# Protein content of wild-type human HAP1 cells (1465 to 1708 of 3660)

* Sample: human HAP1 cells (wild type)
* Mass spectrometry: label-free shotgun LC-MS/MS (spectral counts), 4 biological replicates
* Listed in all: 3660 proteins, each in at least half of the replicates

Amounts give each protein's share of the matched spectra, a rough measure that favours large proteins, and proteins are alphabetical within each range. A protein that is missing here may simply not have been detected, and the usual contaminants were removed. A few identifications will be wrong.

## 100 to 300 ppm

| gene | protein name |
| --- | --- |
| ABCB10 | ATP-binding cassette sub-family B member 10, mitochondrial |
| ACAA1 | 3-ketoacyl-CoA thiolase, peroxisomal |
| ACOT9 | Acyl-coenzyme A thioesterase 9, mitochondrial |
| ACP1 | Low molecular weight phosphotyrosine protein phosphatase |
| ACTA2/ACTG2/ACTC1/… | Actin, aortic smooth muscle |
| AHCYL1/AHCYL2 | S-adenosylhomocysteine hydrolase-like protein 1 |
| AKAP1 | A-kinase anchor protein 1, mitochondrial |
| ANKFY1 | Rabankyrin-5 |
| ARPC1A | Actin-related protein 2/3 complex subunit 1A |
| ATP5ME | ATP synthase F(0) complex subunit e, mitochondrial |
| ATP5PF | ATP synthase peripheral stalk subunit F6, mitochondrial |
| B4GAT1 | Beta-1,4-glucuronyltransferase 1 |
| BANF1 | Barrier-to-autointegration factor |
| BCAS2 | Pre-mRNA-splicing factor SPF27 |
| BOD1L1/BOD1 | Biorientation of chromosomes in cell division protein 1-like 1 |
| BPTF | Nucleosome-remodeling factor subunit BPTF |
| BUB1B | Mitotic checkpoint serine/threonine-protein kinase BUB1 beta |
| CAPZA2 | F-actin-capping protein subunit alpha-2 |
| CARHSP1 | Calcium-regulated heat-stable protein 1 |
| CD109 | CD109 antigen |
| CENPF | Centromere protein F |
| CHCHD3 | MICOS complex subunit MIC19 |
| CHCHD4 | Mitochondrial intermembrane space import and assembly protein 40 |
| CHD1 | Chromodomain-helicase-DNA-binding protein 1 |
| CHP1 | Calcineurin B homologous protein 1 |
| CIRBP | Cold-inducible RNA-binding protein |
| CLINT1 | Clathrin interactor 1 |
| COPS2 | COP9 signalosome complex subunit 2 |
| COPS8 | COP9 signalosome complex subunit 8 |
| COX6B1 | Cytochrome c oxidase subunit 6B1 |
| CSK/MATK | Tyrosine-protein kinase CSK |
| CSNK1A1/CSNK1A1L | Casein kinase I isoform alpha |
| CSNK2A2 | Casein kinase II subunit alpha' |
| CSTB | Cystatin-B |
| CTSB | Cathepsin B |
| CUL1 | Cullin-1 |
| CYCS | Cytochrome c |
| CYFIP1 | Cytoplasmic FMR1-interacting protein 1 |
| CYP2S1 | Cytochrome P450 2S1 |
| DCTN2 | Dynactin subunit 2 |
| DDX41 | Probable ATP-dependent RNA helicase DDX41 |
| DDX52 | Probable ATP-dependent RNA helicase DDX52 |
| DDX56 | Probable ATP-dependent RNA helicase DDX56 |
| DECR1 | 2,4-dienoyl-CoA reductase [(3E)-enoyl-CoA-producing], mitochondrial |
| DNAJC19 | Mitochondrial import inner membrane translocase subunit TIM14 |
| DNTTIP2 | Deoxynucleotidyltransferase terminal-interacting protein 2 |
| DPP3 | Dipeptidyl peptidase 3 |
| DUSP6/DUSP7/DUSP9 | Dual specificity protein phosphatase 6 |
| DYNC1LI1 | Cytoplasmic dynein 1 light intermediate chain 1 |
| EARS2 | Nondiscriminating glutamyl-tRNA synthetase EARS2, mitochondrial |
| EDF1 | Endothelial differentiation-related factor 1 |
| EEF1E1 | Eukaryotic translation elongation factor 1 epsilon-1 |
| EIF4A2 | Eukaryotic initiation factor 4A-II |
| ELOA | Elongin-A |
| EMG1 | Ribosomal RNA small subunit methyltransferase NEP1 |
| EXOSC5 | Exosome complex component RRP46 |
| EXOSC6 | Exosome complex component MTR3 |
| EXOSC8 | Exosome complex component RRP43 |
| FAM98A | Protein FAM98A |
| FAR1 | Fatty acyl-CoA reductase 1 |
| FASTKD5 | FAST kinase domain-containing protein 5, mitochondrial |
| FERMT2 | Fermitin family homolog 2 |
| FIS1 | Mitochondrial fission 1 protein |
| FLAD1 | FAD synthase |
| FNDC3A | Fibronectin type-III domain-containing protein 3A |
| GLYR1 | Cytokine-like nuclear factor N-PAC |
| GNPAT | Dihydroxyacetone phosphate acyltransferase |
| GPKOW | G-patch domain and KOW motifs-containing protein |
| GPS1 | COP9 signalosome complex subunit 1 |
| GTF2F2 | General transcription factor IIF subunit 2 |
| GTPBP1 | GTP-binding protein 1 |
| GTSF1 | Gametocyte-specific factor 1 |
| HDHD5 | Haloacid dehalogenase-like hydrolase domain-containing 5 |
| HELLS | Lymphoid-specific helicase |
| HIP1 | Huntingtin-interacting protein 1 |
| HLA-A | HLA class I histocompatibility antigen, A alpha chain |
| HMGB3 | High mobility group protein B3 |
| IDH2 | Isocitrate dehydrogenase [NADP], mitochondrial |
| IFI16/PYHIN1 | Gamma-interferon-inducible protein 16 |
| IMP4 | U3 small nucleolar ribonucleoprotein protein IMP4 |
| IQGAP3 | Ras GTPase-activating-like protein IQGAP3 |
| ISOC2 | Isochorismatase domain-containing protein 2 |
| ITPA | Inosine triphosphate pyrophosphatase |
| IVD | Isovaleryl-CoA dehydrogenase, mitochondrial |
| KIF22 | Kinesin-like protein KIF22 |
| LACTB | Serine beta-lactamase-like protein LACTB, mitochondrial |
| LAMTOR5 | Ragulator complex protein LAMTOR5 |
| LARP4 | La-related protein 4 |
| LGALS1 | Galectin-1 |
| LIG1 | DNA ligase 1 |
| LIMA1 | LIM domain and actin-binding protein 1 |
| LRRFIP1 | Leucine-rich repeat flightless-interacting protein 1 |
| MACROH2A2 | Core histone macro-H2A.2 |
| MAPK1 | Mitogen-activated protein kinase 1 |
| MCTS1 | Malignant T-cell-amplified sequence 1 |
| MED14 | Mediator of RNA polymerase II transcription subunit 14 |
| MIF | Macrophage migration inhibitory factor |
| MRFAP1L1/MRFAP1 | MORF4 family-associated protein 1-like 1 |
| MRM3 | rRNA methyltransferase 3, mitochondrial |
| MRPL14 | Large ribosomal subunit protein uL14m |
| MRPL28 | Large ribosomal subunit protein bL28m |
| MRPL4 | Large ribosomal subunit protein uL4m |
| MRPL44 | Large ribosomal subunit protein mL44 |
| MRPS22 | Small ribosomal subunit protein mS22 |
| MRPS25 | Small ribosomal subunit protein mS25 |
| MRPS35 | Small ribosomal subunit protein mS35 |
| MTPAP | Poly(A) RNA polymerase, mitochondrial |
| NCLN | BOS complex subunit NCLN |
| NDUFA5 | NADH dehydrogenase [ubiquinone] 1 alpha subcomplex subunit 5 |
| NGDN | Neuroguidin |
| NIP7 | 60S ribosome subunit biogenesis protein NIP7 homolog |
| NIPSNAP2 | Protein NipSnap homolog 2 |
| NIT2 | Omega-amidase NIT2 |
| NMT1 | Glycylpeptide N-tetradecanoyltransferase 1 |
| NOP14 | Nucleolar protein 14 |
| NOP9 | Nucleolar protein 9 |
| NPC2 | NPC intracellular cholesterol transporter 2 |
| NSFL1C | NSFL1 cofactor p47 |
| OCIAD1 | OCIA domain-containing protein 1 |
| OGFOD1 | Prolyl 3-hydroxylase OGFOD1 |
| OSBPL8/OSBPL5 | Oxysterol-binding protein-related protein 8 |
| PABPN1L/PABPN1 | Embryonic polyadenylate-binding protein 2 |
| PAFAH1B1 | Platelet-activating factor acetylhydrolase IB subunit beta |
| PAFAH1B3 | Platelet-activating factor acetylhydrolase IB subunit alpha1 |
| PARN | Poly(A)-specific ribonuclease PARN |
| PEG10 | Retrotransposon-derived protein PEG10 |
| PFKM | ATP-dependent 6-phosphofructokinase, muscle type |
| PGLS | 6-phosphogluconolactonase |
| PHF3 | PHD finger protein 3 |
| PI4KAP2/PI4KA/PI4KAP1 | Putative phosphatidylinositol 4-kinase alpha-like protein P2 |
| PIN1 | Peptidyl-prolyl cis-trans isomerase NIMA-interacting 1 |
| PIP5K1C/PIP5K1A | Phosphatidylinositol 4-phosphate 5-kinase type-1 gamma |
| PLOD1 | Procollagen-lysine,2-oxoglutarate 5-dioxygenase 1 |
| POLA1 | DNA polymerase alpha catalytic subunit |
| POLE2 | DNA polymerase epsilon subunit 2 |
| POLR1D | Protein POLR1D, isoform 2 |
| POLR2H | DNA-directed RNA polymerases I, II, and III subunit RPABC3 |
| PPAN | Suppressor of SWI4 1 homolog |
| PPP2R5D | Serine/threonine-protein phosphatase 2A 56 kDa regulatory subunit delta isoform |
| PPP6R3 | Serine/threonine-protein phosphatase 6 regulatory subunit 3 |
| PPT1 | Palmitoyl-protein thioesterase 1 |
| PQBP1 | Polyglutamine-binding protein 1 |
| PRODH | Proline dehydrogenase 1, mitochondrial |
| PRPS2 | Ribose-phosphate pyrophosphokinase 2 |
| PRPSAP1 | Phosphoribosyl pyrophosphate synthase-associated protein 1 |
| PRPSAP2 | Phosphoribosyl pyrophosphate synthase-associated protein 2 |
| PSMB4 | Proteasome subunit beta type-4 |
| PSMB6 | Proteasome subunit beta type-6 |
| PSME1 | Proteasome activator complex subunit 1 |
| PSME2 | Proteasome activator complex subunit 2 |
| PTGES2 | Prostaglandin E synthase 2 |
| PTRH2 | Peptidyl-tRNA hydrolase 2, mitochondrial |
| PUS1 | Pseudouridylate synthase 1 homolog |
| RAB10 | Ras-related protein Rab-10 |
| RAB18 | Ras-related protein Rab-18 |
| RBM12 | RNA-binding protein 12 |
| RBM19 | Probable RNA-binding protein 19 |
| RCL1 | RNA 3'-terminal phosphate cyclase-like protein |
| RER1 | Protein RER1 |
| RFC2 | Replication factor C subunit 2 |
| RFC4 | Replication factor C subunit 4 |
| RFC5 | Replication factor C subunit 5 |
| RIOX1 | Ribosomal oxygenase 1 |
| RMDN3 | Regulator of microtubule dynamics protein 3 |
| RNMT | mRNA cap guanine-N(7) methyltransferase |
| RPA3 | Replication protein A 14 kDa subunit |
| RPL22 | Large ribosomal subunit protein eL22 |
| RPL31 | Large ribosomal subunit protein eL31 |
| RPL35A | Large ribosomal subunit protein eL33 |
| RPL37AP8/RPL37A | Putative ribosomal protein eL43-like |
| RPS25 | Small ribosomal subunit protein eS25 |
| RRP7BP/RRP7A | Putative ribosomal RNA-processing protein 7 homolog B |
| S100A13 | Protein S100-A13 |
| SAR1B | Small COPII coat GTPase SAR1B |
| SBNO1/SBNO2 | Protein strawberry notch homolog 1 |
| SCAF11 | Protein SCAF11 |
| SCARB2 | Lysosome membrane protein 2 |
| SCCPDH | Saccharopine dehydrogenase-like oxidoreductase |
| SCFD1 | Sec1 family domain-containing protein 1 |
| SCML2 | Sex comb on midleg-like protein 2 |
| SCO1 | Protein SCO1 homolog, mitochondrial |
| SCP2 | Sterol carrier protein 2 |
| SDHB | Succinate dehydrogenase [ubiquinone] iron-sulfur subunit, mitochondrial |
| SEC11A | Signal peptidase complex catalytic subunit SEC11A |
| SEC22B | Vesicle-trafficking protein SEC22b |
| SH3GL1/SH3GL2 | Endophilin-A2 |
| SLC25A24 | Mitochondrial adenyl nucleotide antiporter SLC25A24 |
| SLC39A7 | Zinc transporter SLC39A7 |
| SLC7A5/SLC7A5P2/SLC7A7 | Large neutral amino acids transporter small subunit 1 |
| SLIRP | SRA stem-loop-interacting RNA-binding protein, mitochondrial |
| SLK | STE20-like serine/threonine-protein kinase |
| SNAP91/PICALM | Clathrin coat assembly protein AP180 |
| SNRPC | U1 small nuclear ribonucleoprotein C |
| SNRPGP15/SNRPG | Putative small nuclear ribonucleoprotein G-like protein 15 |
| SORD | Sorbitol dehydrogenase |
| SPAG5 | Sperm-associated antigen 5 |
| SPEN | Msx2-interacting protein |
| SRP14 | Signal recognition particle 14 kDa protein |
| SRP54 | Signal recognition particle subunit SRP54 |
| SRSF10/SRSF12 | Serine/arginine-rich splicing factor 10 |
| SSR1 | Translocon-associated protein subunit alpha |
| STMN1 | Stathmin |
| STX7 | Syntaxin-7 |
| SUMO1P1/SUMO1 | Small ubiquitin-related modifier 5 |
| SUPV3L1 | ATP-dependent RNA helicase SUPV3L1, mitochondrial |
| SURF4 | Surfeit locus protein 4 |
| SUZ12 | Polycomb protein SUZ12 |
| TAF15 | TATA-binding protein-associated factor 2N |
| TBCA | Tubulin-specific chaperone A |
| TBCE | Tubulin-specific chaperone E |
| TBL1Y/TBL1XR1 | F-box-like/WD repeat-containing protein TBL1Y |
| TBL2 | Transducin beta-like protein 2 |
| TCEA1/TCEA2 | Transcription elongation factor A protein 1 |
| TFG | Protein TFG |
| THOC6 | THO complex subunit 6 |
| THOP1 | Thimet oligopeptidase |
| TIMM13 | Mitochondrial import inner membrane translocase subunit Tim13 |
| TIMM8B | Mitochondrial import inner membrane translocase subunit Tim8 B |
| TMED10 | Transmembrane emp24 domain-containing protein 10 |
| TMEM126A | Transmembrane protein 126A |
| TOMM34 | Mitochondrial import receptor subunit TOM34 |
| TOR1AIP1 | Torsin-1A-interacting protein 1 |
| TOR1AIP2 | Torsin-1A-interacting protein 2 |
| TPD52 | Tumor protein D52 |
| TPD52L2 | Tumor protein D54 |
| TRMT6 | tRNA (adenine(58)-N(1))-methyltransferase non-catalytic subunit TRM6 |
| TTI1 | TELO2-interacting protein 1 homolog |
| TUBB6 | Tubulin beta-6 chain |
| UBA3 | NEDD8-activating enzyme E1 catalytic subunit |
| UBE2L5/UBE2L3 | Ubiquitin-conjugating enzyme E2 L5 |
| UMPS | Uridine 5'-monophosphate synthase |
| UNC45A | Protein unc-45 homolog A |
| UQCRB | Cytochrome b-c1 complex subunit 7 |
| USP11/USP4 | Ubiquitin carboxyl-terminal hydrolase 11 |
| USP27X/USP51/USP22 | Ubiquitin carboxyl-terminal hydrolase 27 |
| UTRN | Utrophin |
| VBP1 | Prefoldin subunit 3 |
| VPS29 | Vacuolar protein sorting-associated protein 29 |
| WDR33 | pre-mRNA 3' end processing protein WDR33 |
| WDR46 | WD repeat-containing protein 46 |
| XPOT | Exportin-T |
| YWHAB | 14-3-3 protein beta/alpha |
| ZC3HC1 | Zinc finger C3HC-type protein 1 |
| ZW10 | Centromere/kinetochore protein zw10 homolog |